# Cer 18:0;O3/17:0

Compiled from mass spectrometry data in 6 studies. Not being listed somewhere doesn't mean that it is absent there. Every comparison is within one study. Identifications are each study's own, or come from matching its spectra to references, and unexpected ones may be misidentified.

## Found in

• ear skin (Mus musculus): 2 studies
• skeletal muscle (Danio rerio): 1 study
• bone (Homo sapiens): 1 study
• MIA PaCa-2 cells (Homo sapiens): 1 study
• bone marrow-derived macrophages (Mus musculus): 1 study

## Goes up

• bone marrow-derived macrophages from mice | hippuric acid pre-treatment vs none, both stimulated with LPS plus IFNγ | 1.8x (n=4)

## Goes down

• bone marrow-derived macrophages from mice | LPS plus IFNγ vs untreated | 2.4x (n=4)
• ear skin of mice at 10 weeks of age | Spade vs wild type at 10 weeks | 2x (n=3)